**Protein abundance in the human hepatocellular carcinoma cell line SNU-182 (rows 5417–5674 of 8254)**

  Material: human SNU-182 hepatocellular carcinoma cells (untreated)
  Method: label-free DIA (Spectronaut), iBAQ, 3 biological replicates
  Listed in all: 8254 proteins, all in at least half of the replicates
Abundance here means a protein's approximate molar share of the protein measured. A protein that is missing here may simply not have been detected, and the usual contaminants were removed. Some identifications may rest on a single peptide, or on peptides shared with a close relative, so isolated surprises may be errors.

| Rank | Gene name | Name | Share (ppm) | Found in |
| --- | --- | --- | --- | --- |
| 5417 | NSUN6 | tRNA (cytosine(72)-C(5))-methyltransferase NSUN6 | 3.4 | 3/3 |
| 5418 | CCDC88A | Girdin | 3.4 | 3/3 |
| 5419 | SUDS3 | Sin3 histone deacetylase corepressor complex component SDS3 | 3.4 | 3/3 |
| 5420 | GON7 | EKC/KEOPS complex subunit GON7 | 3.4 | 3/3 |
| 5421 | CTBS | Di-N-acetylchitobiase | 3.4 | 3/3 |
| 5422 | SELENON | Selenoprotein N | 3.4 | 3/3 |
| 5423 | CSNK1G3 | Casein kinase I isoform gamma-3 | 3.3 | 3/3 |
| 5424 | ELF1 | ETS-related transcription factor Elf-1 | 3.3 | 3/3 |
| 5425 | PRPF18 | Pre-mRNA-splicing factor 18 | 3.3 | 3/3 |
| 5426 | ATP6V0A2 | V-type proton ATPase 116 kDa subunit a 2 | 3.3 | 3/3 |
| 5427 | INTS1 | Integrator complex subunit 1 | 3.3 | 3/3 |
| 5428 | CDK8 | Cyclin-dependent kinase 8 | 3.3 | 3/3 |
| 5429 | ECD | Protein ecdysoneless homolog | 3.3 | 3/3 |
| 5430 | CCDC167 | Coiled-coil domain-containing protein 167 | 3.3 | 3/3 |
| 5431 | DNAH8 | Dynein axonemal heavy chain 8 | 3.3 | 3/3 |
| 5432 | SLC35F6 | Solute carrier family 35 member F6 | 3.3 | 3/3 |
| 5433 | MAPK12 | Mitogen-activated protein kinase 12 | 3.3 | 3/3 |
| 5434 | GDF6 | Growth/differentiation factor 6 | 3.3 | 3/3 |
| 5435 | NPC1 | NPC intracellular cholesterol transporter 1 | 3.3 | 3/3 |
| 5436 | ITGB3 | Integrin beta-3 | 3.3 | 3/3 |
| 5437 | ITPK1 | Inositol-tetrakisphosphate 1-kinase | 3.3 | 3/3 |
| 5438 | EHBP1L1 | EH domain-binding protein 1-like protein 1 | 3.3 | 3/3 |
| 5439 | CEP131 | Centrosomal protein of 131 kDa | 3.3 | 3/3 |
| 5440 | SNTB1 | Beta-1-syntrophin | 3.3 | 3/3 |
| 5441 | ARID2 | AT-rich interactive domain-containing protein 2 | 3.3 | 3/3 |
| 5442 | MARS2 | Methionine--tRNA ligase, mitochondrial | 3.3 | 3/3 |
| 5443 | UBE2J1 | Ubiquitin-conjugating enzyme E2 J1 | 3.3 | 3/3 |
| 5444 | SELENOO | Protein adenylyltransferase SelO, mitochondrial | 3.3 | 3/3 |
| 5445 | DNAJC25 | DnaJ homolog subfamily C member 25 | 3.3 | 3/3 |
| 5446 | SCARB1 | Scavenger receptor class B member 1 | 3.3 | 3/3 |
| 5447 | SPINDOC | Spindlin interactor and repressor of chromatin-binding protein | 3.3 | 3/3 |
| 5448 | ATG9A | Autophagy-related protein 9A | 3.3 | 3/3 |
| 5449 | RIF1 | Telomere-associated protein RIF1 | 3.3 | 3/3 |
| 5450 | SEZ6L2 | Seizure 6-like protein 2 | 3.3 | 3/3 |
| 5451 | DTWD2 | tRNA-uridine aminocarboxypropyltransferase 2 | 3.3 | 3/3 |
| 5452 | ZMYND8 | MYND-type zinc finger-containing chromatin reader ZMYND8 | 3.3 | 3/3 |
| 5453 | ZCRB1 | Zinc finger CCHC-type and RNA-binding motif-containing protein 1 | 3.3 | 3/3 |
| 5454 | SETD1A | Histone-lysine N-methyltransferase SETD1A | 3.3 | 3/3 |
| 5455 | SOS1 | Son of sevenless homolog 1 | 3.3 | 3/3 |
| 5456 | TXNDC15 | Thioredoxin domain-containing protein 15 | 3.3 | 3/3 |
| 5457 | ACBD5 | Acyl-CoA-binding domain-containing protein 5 | 3.3 | 3/3 |
| 5458 | SPAG5 | Sperm-associated antigen 5 | 3.3 | 3/3 |
| 5459 | NSMCE3 | Non-structural maintenance of chromosomes element 3 homolog | 3.3 | 3/3 |
| 5460 | TRIM27 | Zinc finger protein RFP | 3.3 | 3/3 |
| 5461 | AMZ2 | Archaemetzincin-2 | 3.3 | 3/3 |
| 5462 | KNSTRN | Small kinetochore-associated protein | 3.3 | 3/3 |
| 5463 | LIMD1 | LIM domain-containing protein 1 | 3.3 | 3/3 |
| 5464 | NDUFAF5 | Arginine-hydroxylase NDUFAF5, mitochondrial | 3.3 | 3/3 |
| 5465 | CASP9 | Caspase-9 | 3.3 | 3/3 |
| 5466 | CAMSAP1 | Calmodulin-regulated spectrin-associated protein 1 | 3.3 | 3/3 |
| 5467 | SURF2 | Surfeit locus protein 2 | 3.3 | 3/3 |
| 5468 | PTAR1 | Protein prenyltransferase alpha subunit repeat-containing protein 1 | 3.3 | 3/3 |
| 5469 | TADA1 | Transcriptional adapter 1 | 3.3 | 3/3 |
| 5470 | AGMAT | Guanidino acid hydrolase, mitochondrial | 3.3 | 2/3 |
| 5471 | DAXX | Death domain-associated protein 6 | 3.2 | 3/3 |
| 5472 | CASC3 | Protein CASC3 | 3.2 | 3/3 |
| 5473 | PEX13 | Peroxisomal membrane protein PEX13 | 3.2 | 3/3 |
| 5474 | PPFIBP2 | Liprin-beta-2 | 3.2 | 3/3 |
| 5475 | CAV2 | Caveolin-2 | 3.2 | 3/3 |
| 5476 | CHURC1 | Protein Churchill | 3.2 | 3/3 |
| 5477 | RXRA | Retinoic acid receptor RXR-alpha | 3.2 | 3/3 |
| 5478 | CDCA3 | Cell division cycle-associated protein 3 | 3.2 | 2/3 |
| 5479 | FCGRT | IgG receptor FcRn large subunit p51 | 3.2 | 3/3 |
| 5480 | DVL2 | Segment polarity protein dishevelled homolog DVL-2 | 3.2 | 3/3 |
| 5481 | RASSF7 | Ras association domain-containing protein 7 | 3.2 | 3/3 |
| 5482 | ANK3 | Ankyrin-3 | 3.2 | 3/3 |
| 5483 | BAK1 | Bcl-2 homologous antagonist/killer | 3.2 | 3/3 |
| 5484 | NEK6 | Serine/threonine-protein kinase Nek6 | 3.2 | 3/3 |
| 5485 | TYK2 | Non-receptor tyrosine-protein kinase TYK2 | 3.2 | 3/3 |
| 5486 | PDE4DIP | Myomegalin | 3.2 | 3/3 |
| 5487 | CBX4 | E3 SUMO-protein ligase CBX4 | 3.2 | 3/3 |
| 5488 | HAUS1 | HAUS augmin-like complex subunit 1 | 3.2 | 3/3 |
| 5489 | ITGA4 | Integrin alpha-4 | 3.2 | 3/3 |
| 5490 | POMGNT1 | Protein O-linked-mannose beta-1,2-N-acetylglucosaminyltransferase 1 | 3.2 | 3/3 |
| 5491 | STAT5B | Signal transducer and activator of transcription 5B | 3.2 | 3/3 |
| 5492 | RIPOR1 | Rho family-interacting cell polarization regulator 1 | 3.2 | 3/3 |
| 5493 | LRRC42 | Leucine-rich repeat-containing protein 42 | 3.2 | 3/3 |
| 5494 | SLC17A5 | Sialin | 3.2 | 3/3 |
| 5495 | AP3B2 | AP-3 complex subunit beta-2 | 3.2 | 3/3 |
| 5496 | BORCS5 | BLOC-1-related complex subunit 5 | 3.2 | 3/3 |
| 5497 | BUD13 | BUD13 homolog | 3.2 | 3/3 |
| 5498 | TMBIM1 | Protein lifeguard 3 | 3.2 | 3/3 |
| 5499 | GTF2H1 | General transcription factor IIH subunit 1 | 3.2 | 3/3 |
| 5500 | MRS2 | Magnesium transporter MRS2 homolog, mitochondrial | 3.2 | 3/3 |
| 5501 | INHBA | Inhibin beta A chain | 3.2 | 3/3 |
| 5502 | PPTC7 | Protein phosphatase PTC7 homolog | 3.2 | 3/3 |
| 5503 | DZIP1 | Cilium assembly protein DZIP1 | 3.2 | 3/3 |
| 5504 | ZBTB8OS | Protein archease | 3.2 | 3/3 |
| 5505 | CERS5 | Ceramide synthase 5 | 3.2 | 3/3 |
| 5506 | MCM3AP | Germinal-center associated nuclear protein | 3.2 | 3/3 |
| 5507 | RASAL2 | Ras GTPase-activating protein nGAP | 3.2 | 3/3 |
| 5508 | COMMD7 | COMM domain-containing protein 7 | 3.2 | 3/3 |
| 5509 | RUFY3 | Protein RUFY3 | 3.2 | 3/3 |
| 5510 | TBC1D22A | TBC1 domain family member 22A | 3.2 | 3/3 |
| 5511 | ITGAE | Integrin alpha-E | 3.2 | 3/3 |
| 5512 | FBRS | Probable fibrosin-1 | 3.2 | 3/3 |
| 5513 | BCL2L2 | Bcl-2-like protein 2 | 3.2 | 3/3 |
| 5514 | CSNK1E | Casein kinase I isoform epsilon | 3.2 | 3/3 |
| 5515 | EIF4ENIF1 | Eukaryotic translation initiation factor 4E transporter | 3.2 | 3/3 |
| 5516 | PRKAB2 | 5'-AMP-activated protein kinase subunit beta-2 | 3.1 | 3/3 |
| 5517 | SGF29 | SAGA-associated factor 29 | 3.1 | 3/3 |
| 5518 | AKAP1 | A-kinase anchor protein 1, mitochondrial | 3.1 | 3/3 |
| 5519 | FBXL12 | F-box/LRR-repeat protein 12 | 3.1 | 3/3 |
| 5520 | LRRC8A | Volume-regulated anion channel subunit LRRC8A | 3.1 | 3/3 |
| 5521 | NAB1 | NGFI-A-binding protein 1 | 3.1 | 3/3 |
| 5522 | AIFM2 | Ferroptosis suppressor protein 1 | 3.1 | 3/3 |
| 5523 | MAZ | Myc-associated zinc finger protein | 3.1 | 3/3 |
| 5524 | TDP1 | Tyrosyl-DNA phosphodiesterase 1 | 3.1 | 3/3 |
| 5525 | SP1 | Transcription factor Sp1 | 3.1 | 3/3 |
| 5526 | HPF1 | Histone PARylation factor 1 | 3.1 | 3/3 |
| 5527 | TAF6L | TAF6-like RNA polymerase II p300/CBP-associated factor-associated factor 65 kDa subunit 6L | 3.1 | 3/3 |
| 5528 | FAM118B | Protein FAM118B | 3.1 | 3/3 |
| 5529 | POU6F1 | POU domain, class 6, transcription factor 1 | 3.1 | 2/3 |
| 5530 | COL6A3 | Collagen alpha-3(VI) chain | 3.1 | 3/3 |
| 5531 | TTC13 | Tetratricopeptide repeat protein 13 | 3.1 | 3/3 |
| 5532 | PIGG | GPI ethanolamine phosphate transferase 2, catalytic subunit | 3.1 | 3/3 |
| 5533 | DHRS3 | Short-chain dehydrogenase/reductase 3 | 3.1 | 3/3 |
| 5534 | NDE1 | Nuclear distribution protein nudE homolog 1 | 3.1 | 3/3 |
| 5535 | DDX31 | ATP-dependent DNA helicase DDX31 | 3.1 | 3/3 |
| 5536 | HUS1 | Checkpoint protein HUS1 | 3.1 | 3/3 |
| 5537 | PARG | Poly(ADP-ribose) glycohydrolase | 3.1 | 3/3 |
| 5538 | GHDC | GH3 domain-containing protein | 3.1 | 3/3 |
| 5539 | COA4 | Cytochrome c oxidase assembly factor 4 homolog, mitochondrial | 3.1 | 3/3 |
| 5540 | COL16A1 | Collagen alpha-1(XVI) chain | 3.1 | 3/3 |
| 5541 | ORC3 | Origin recognition complex subunit 3 | 3.1 | 3/3 |
| 5542 | PTGR3 | Prostaglandin reductase 3 | 3.1 | 3/3 |
| 5543 | KMT2A | Histone-lysine N-methyltransferase 2A | 3.1 | 3/3 |
| 5544 | DNTTIP1 | Deoxynucleotidyltransferase terminal-interacting protein 1 | 3.1 | 3/3 |
| 5545 | WDR37 | WD repeat-containing protein 37 | 3.1 | 3/3 |
| 5546 | MPV17L2 | Mpv17-like protein 2 | 3.1 | 3/3 |
| 5547 | PFN3 | Profilin-3 | 3.1 | 3/3 |
| 5548 | SAMD4A | Protein Smaug homolog 1 | 3.1 | 3/3 |
| 5549 | NOL8 | Nucleolar protein 8 | 3.1 | 3/3 |
| 5550 | POTEKP | Putative beta-actin-like protein 3 | 3.1 | 3/3 |
| 5551 | PEDS1 | Plasmanylethanolamine desaturase 1 | 3.1 | 3/3 |
| 5552 | IPO8 | Importin-8 | 3.1 | 3/3 |
| 5553 | VPS13A | Intermembrane lipid transfer protein VPS13A | 3.1 | 3/3 |
| 5554 | BMP2K | BMP-2-inducible protein kinase | 3.1 | 3/3 |
| 5555 | USP24 | Ubiquitin carboxyl-terminal hydrolase 24 | 3 | 3/3 |
| 5556 | CHCHD7 | Coiled-coil-helix-coiled-coil-helix domain-containing protein 7 | 3 | 3/3 |
| 5557 | CFAP410 | Cilia- and flagella-associated protein 410 | 3 | 3/3 |
| 5558 | BOD1L1 | Biorientation of chromosomes in cell division protein 1-like 1 | 3 | 3/3 |
| 5559 | JMY | Junction-mediating and -regulatory protein | 3 | 3/3 |
| 5560 | NR2C2 | Nuclear receptor subfamily 2 group C member 2 | 3 | 3/3 |
| 5561 | GTF2H4 | General transcription factor IIH subunit 4 | 3 | 3/3 |
| 5562 | CEP44 | Centrosomal protein of 44 kDa | 3 | 3/3 |
| 5563 | TONSL | Tonsoku-like protein | 3 | 3/3 |
| 5564 | INTS7 | Integrator complex subunit 7 | 3 | 3/3 |
| 5565 | TMEM126B | Complex I assembly factor TMEM126B, mitochondrial | 3 | 3/3 |
| 5566 | ZNF787 | Zinc finger protein 787 | 3 | 3/3 |
| 5567 | MFAP4 | Microfibril-associated glycoprotein 4 | 3 | 3/3 |
| 5568 | POLG | DNA polymerase subunit gamma-1 | 3 | 3/3 |
| 5569 | R3HDM1 | R3H domain-containing protein 1 | 3 | 3/3 |
| 5570 | SLC25A33 | Solute carrier family 25 member 33 | 3 | 3/3 |
| 5571 | RANBP6 | Ran-binding protein 6 | 3 | 3/3 |
| 5572 | SCO2 | Protein SCO2 homolog, mitochondrial | 3 | 3/3 |
| 5573 | CRLF3 | Cytokine receptor-like factor 3 | 3 | 3/3 |
| 5574 | UBR5 | E3 ubiquitin-protein ligase UBR5 | 3 | 3/3 |
| 5575 | MTFR1 | Mitochondrial fission regulator 1 | 3 | 3/3 |
| 5576 | MKLN1 | Muskelin | 3 | 3/3 |
| 5577 | C4BPA | C4b-binding protein alpha chain | 3 | 3/3 |
| 5578 | CDR2L | Cerebellar degeneration-related protein 2-like | 3 | 3/3 |
| 5579 | TIMM8B | Mitochondrial import inner membrane translocase subunit Tim8 B | 3 | 3/3 |
| 5580 | LRIF1 | Ligand-dependent nuclear receptor-interacting factor 1 | 3 | 3/3 |
| 5581 | VIRMA | Protein virilizer homolog | 3 | 3/3 |
| 5582 | CEP76 | Centrosomal protein of 76 kDa | 3 | 3/3 |
| 5583 | TMPPE | Transmembrane protein with metallophosphoesterase domain | 3 | 3/3 |
| 5584 | UQCC6 | Ubiquinol-cytochrome c reductase complex assembly factor 6 | 3 | 3/3 |
| 5585 | GTPBP6 | Putative GTP-binding protein 6 | 3 | 3/3 |
| 5586 | PLPP3 | Phospholipid phosphatase 3 | 3 | 3/3 |
| 5587 | DPP7 | Dipeptidyl peptidase 2 | 3 | 3/3 |
| 5588 | KIF1C | Kinesin-like protein KIF1C | 3 | 3/3 |
| 5589 | SYVN1 | E3 ubiquitin-protein ligase synoviolin | 3 | 3/3 |
| 5590 | SDHAF1 | Succinate dehydrogenase assembly factor 1, mitochondrial | 3 | 3/3 |
| 5591 | ZDHHC3 | Palmitoyltransferase ZDHHC3 | 3 | 3/3 |
| 5592 | MLYCD | Malonyl-CoA decarboxylase, mitochondrial | 3 | 3/3 |
| 5593 | RCCD1 | RCC1 domain-containing protein 1 | 3 | 3/3 |
| 5594 | RP9 | Retinitis pigmentosa 9 protein | 3 | 3/3 |
| 5595 | CD200 | OX-2 membrane glycoprotein | 3 | 3/3 |
| 5596 | INTS14 | Integrator complex subunit 14 | 2.9 | 3/3 |
| 5597 | FZD1 | Frizzled-1 | 2.9 | 3/3 |
| 5598 | ABCB10 | ATP-binding cassette sub-family B member 10, mitochondrial | 2.9 | 3/3 |
| 5599 | LIX1L | LIX1-like protein | 2.9 | 3/3 |
| 5600 | FMNL2 | Formin-like protein 2 | 2.9 | 3/3 |
| 5601 | EHMT2 | Histone-lysine N-methyltransferase EHMT2 | 2.9 | 3/3 |
| 5602 | TTF2 | Transcription termination factor 2 | 2.9 | 3/3 |
| 5603 | CALCOCO2 | Calcium-binding and coiled-coil domain-containing protein 2 | 2.9 | 3/3 |
| 5604 | LRRK1 | Leucine-rich repeat serine/threonine-protein kinase 1 | 2.9 | 3/3 |
| 5605 | PGM5 | Phosphoglucomutase-like protein 5 | 2.9 | 3/3 |
| 5606 | PTRH1 | Peptidyl-tRNA hydrolase | 2.9 | 3/3 |
| 5607 | FKRP | Ribitol 5-phosphate transferase FKRP | 2.9 | 3/3 |
| 5608 | UNK | RING finger protein unkempt homolog | 2.9 | 3/3 |
| 5609 | TADA2B | Transcriptional adapter 2-beta | 2.9 | 3/3 |
| 5610 | PI4KB | Phosphatidylinositol 4-kinase beta | 2.9 | 3/3 |
| 5611 | COX16 | Cytochrome c oxidase assembly protein COX16 homolog, mitochondrial | 2.9 | 3/3 |
| 5612 | SERPINB2 | Plasminogen activator inhibitor 2 | 2.9 | 2/3 |
| 5613 | INCENP | Inner centromere protein | 2.9 | 3/3 |
| 5614 | ARSK | Arylsulfatase K | 2.9 | 3/3 |
| 5615 | C18orf21 | UPF0711 protein C18orf21 | 2.9 | 3/3 |
| 5616 | CHPF2 | Chondroitin sulfate glucuronyltransferase | 2.9 | 3/3 |
| 5617 | OSBPL5 | Oxysterol-binding protein-related protein 5 | 2.9 | 3/3 |
| 5618 | MED19 | Mediator of RNA polymerase II transcription subunit 19 | 2.9 | 3/3 |
| 5619 | GSTT1 | Glutathione S-transferase theta-1 | 2.9 | 3/3 |
| 5620 | ARL14EP | ARL14 effector protein | 2.9 | 3/3 |
| 5621 | STRA6 | Receptor for retinol uptake STRA6 | 2.9 | 3/3 |
| 5622 | LRCH2 | Leucine-rich repeat and calponin homology domain-containing protein 2 | 2.9 | 3/3 |
| 5623 | RNF31 | E3 ubiquitin-protein ligase RNF31 | 2.9 | 3/3 |
| 5624 | PAAT | ATPase PAAT | 2.9 | 3/3 |
| 5625 | PDLIM3 | PDZ and LIM domain protein 3 | 2.9 | 3/3 |
| 5626 | PIK3R2 | Phosphatidylinositol 3-kinase regulatory subunit beta | 2.9 | 3/3 |
| 5627 | APBB2 | Amyloid beta precursor protein binding family B member 2 | 2.9 | 3/3 |
| 5628 | BUB1B | Mitotic checkpoint serine/threonine-protein kinase BUB1 beta | 2.9 | 3/3 |
| 5629 | RBCK1 | RanBP-type and C3HC4-type zinc finger-containing protein 1 | 2.9 | 3/3 |
| 5630 | FUT11 | GDP-fucose protein O-fucosyltransferase 4 | 2.9 | 3/3 |
| 5631 | NCAPD3 | Condensin-2 complex subunit D3 | 2.9 | 3/3 |
| 5632 | KRTCAP2 | Dolichyl-diphosphooligosaccharide--protein glycosyltransferase subunit KCP2 | 2.9 | 3/3 |
| 5633 | CDH1 | Cadherin-1 | 2.9 | 3/3 |
| 5634 | NFIC | Nuclear factor 1 C-type | 2.9 | 3/3 |
| 5635 | TRPC4AP | Short transient receptor potential channel 4-associated protein | 2.9 | 3/3 |
| 5636 | ANAPC4 | Anaphase-promoting complex subunit 4 | 2.9 | 3/3 |
| 5637 | CDC6 | Cell division control protein 6 homolog | 2.9 | 3/3 |
| 5638 | ACAP1 | Arf-GAP with coiled-coil, ANK repeat and PH domain-containing protein 1 | 2.9 | 3/3 |
| 5639 | ZFP91 | E3 ubiquitin-protein ligase ZFP91 | 2.9 | 3/3 |
| 5640 | TSPAN9 | Tetraspanin-9 | 2.9 | 3/3 |
| 5641 | GMEB2 | Glucocorticoid modulatory element-binding protein 2 | 2.9 | 3/3 |
| 5642 | SDHC | Succinate dehydrogenase cytochrome b560 subunit, mitochondrial | 2.8 | 3/3 |
| 5643 | CRADD | Death domain-containing protein CRADD | 2.8 | 3/3 |
| 5644 | SMIM26 | Small integral membrane protein 26 | 2.8 | 3/3 |
| 5645 | CIR1 | Corepressor interacting with RBPJ 1 | 2.8 | 3/3 |
| 5646 | ZNRF2 | E3 ubiquitin-protein ligase ZNRF2 | 2.8 | 3/3 |
| 5647 | TUT4 | Terminal uridylyltransferase 4 | 2.8 | 3/3 |
| 5648 | NR2F1 | COUP transcription factor 1 | 2.8 | 3/3 |
| 5649 | CIZ1 | Cip1-interacting zinc finger protein | 2.8 | 3/3 |
| 5650 | TRIM47 | E3 ubiquitin-protein ligase TRIM47 | 2.8 | 3/3 |
| 5651 | RAPH1 | Ras-associated and pleckstrin homology domains-containing protein 1 | 2.8 | 3/3 |
| 5652 | PANK2 | Pantothenate kinase 2, mitochondrial | 2.8 | 3/3 |
| 5653 | RBMXL1 | RNA binding motif protein, X-linked-like-1 | 2.8 | 3/3 |
| 5654 | ELL | RNA polymerase II elongation factor ELL | 2.8 | 3/3 |
| 5655 | EPHB4 | Ephrin type-B receptor 4 | 2.8 | 3/3 |
| 5656 | DENND4C | DENN domain-containing protein 4C | 2.8 | 3/3 |
| 5657 | SCRN2 | Secernin-2 | 2.8 | 3/3 |
| 5658 | TMCO3 | Transmembrane and coiled-coil domain-containing protein 3 | 2.8 | 3/3 |
| 5659 | FAM8A1 | Protein FAM8A1 | 2.8 | 3/3 |
| 5660 | MMACHC | Cyanocobalamin reductase / alkylcobalamin dealkylase | 2.8 | 3/3 |
| 5661 | LAMB3 | Laminin subunit beta-3 | 2.8 | 3/3 |
| 5662 | SPRY1 | Protein sprouty homolog 1 | 2.8 | 3/3 |
| 5663 | FOLR1 | Folate receptor alpha | 2.8 | 3/3 |
| 5664 | DNLZ | DNL-type zinc finger protein | 2.8 | 3/3 |
| 5665 | ZDHHC13 | Palmitoyltransferase ZDHHC13 | 2.8 | 3/3 |
| 5666 | GCAT | 2-amino-3-ketobutyrate coenzyme A ligase, mitochondrial | 2.8 | 3/3 |
| 5667 | SBNO1 | Protein strawberry notch homolog 1 | 2.8 | 3/3 |
| 5668 | PMS2 | Mismatch repair endonuclease PMS2 | 2.8 | 3/3 |
| 5669 | ID1 | DNA-binding protein inhibitor ID-1 | 2.8 | 3/3 |
| 5670 | GNB4 | Guanine nucleotide-binding protein subunit beta-4 | 2.8 | 3/3 |
| 5671 | TRIM33 | E3 ubiquitin-protein ligase TRIM33 | 2.8 | 3/3 |
| 5672 | FAM241A | Uncharacterized protein FAM241A | 2.8 | 3/3 |
| 5673 | BICD1 | Protein bicaudal D homolog 1 | 2.8 | 3/3 |
| 5674 | KCTD1 | BTB/POZ domain-containing protein KCTD1 | 2.8 | 3/3 |